## Bordetella pertussis BP0250, Exported protein

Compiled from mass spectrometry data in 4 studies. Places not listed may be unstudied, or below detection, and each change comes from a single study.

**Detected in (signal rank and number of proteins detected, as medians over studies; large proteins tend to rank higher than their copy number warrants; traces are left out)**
- cultured cells; rank 110 of 1500 (4 studies, 13 to 240)

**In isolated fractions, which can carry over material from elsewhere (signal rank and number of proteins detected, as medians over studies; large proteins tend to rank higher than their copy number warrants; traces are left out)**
- cultured cells, culture medium; rank 11 of 710 (1 study)

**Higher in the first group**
- hfq deletion vs wild type, both in iron-replete medium, in Bordetella pertussis Tohama I cultured in Steiner-Scholte medium: 2.4-fold (n=4)
- hfq deletion vs wild type, both in iron-depleted medium, in Bordetella pertussis Tohama I cultured in Steiner-Scholte medium: 1.7-fold (n=4)
- JN1 rplN 5'-UTR mutant vs wild type, in TCA-precipitated culture supernatant of Bordetella pertussis Tohama I grown in Stainer-Scholte medium: 1.6-fold (n=3)

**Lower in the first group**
- iron-depleted vs iron-replete medium, hfq mutant, in Bordetella pertussis Tohama I cultured in Steiner-Scholte medium: 1.9-fold (n=4)